== Eggerthella lenta AB8n2 culture supernatant: 10 mM versus no acetate in defined medium at 50 h ==

Eggerthella lenta is a human gut Actinobacterium that does not ferment sugars. It was grown anaerobically in the defined medium EDM1, either with 10 mM acetate or with none. The cell-free supernatant was sampled after 50 h and profiled by HILIC LC-MS in positive mode. Acetate serves this species as a carbon source, and arginine catabolism through citrulline to ornithine provides it with ATP.

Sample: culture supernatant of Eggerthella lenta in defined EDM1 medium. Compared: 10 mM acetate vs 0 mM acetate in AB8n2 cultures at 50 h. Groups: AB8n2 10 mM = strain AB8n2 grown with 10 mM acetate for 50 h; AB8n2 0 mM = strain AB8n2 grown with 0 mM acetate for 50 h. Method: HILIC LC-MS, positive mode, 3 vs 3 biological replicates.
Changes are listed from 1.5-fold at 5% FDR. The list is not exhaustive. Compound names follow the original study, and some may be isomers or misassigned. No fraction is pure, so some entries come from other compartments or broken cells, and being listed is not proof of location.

Of 90 compounds compared, 15 were higher and 2 lower in “AB8n2 10 mM” than in “AB8n2 0 mM”.

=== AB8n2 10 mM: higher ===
* Glutamine | 27×, 3/3 agree
* N-Acetyltryptophan | 17×, 3/3 agree
* Indoleacetic acid | 15×, 3/3 agree
* Ornithine | 7.8×, 3/3 agree
* Thymine | 6.2×, 3/3 agree
* Deoxycytidine | 5.9×, 3/3 agree
* N2-Acetyllysine | 5.1×, 3/3 agree
* Guanine | 4.1×, 3/3 agree
* 5'-Methylthioadenosine | 4×, 3/3 agree
* Adenine | 3.9×, 3/3 agree
* Deoxyguanosine | 3.3×, 3/3 agree
* Glutamic acid | 2.5×, 3/3 agree
* Inosine | 2.1×, 3/3 agree
* N-Methylproline | 1.9×, 3/3 agree

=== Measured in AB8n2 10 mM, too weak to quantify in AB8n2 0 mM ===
* N-Acetylornithine | 3/3 replicates

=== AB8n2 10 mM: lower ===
* Pantothenic acid | 9.4×, 3/3 agree
* Homocitrulline | 3.3×, 3/3 agree

Cultures given acetate released far more glutamine, ornithine, indoleacetic acid and N-acetyltryptophan, and they depleted pantothenic acid from the medium. The same shift appears in the other strains grown with acetate but not in uninoculated medium, so it likely reflects more extensive growth and metabolism rather than a direct chemical effect of acetate.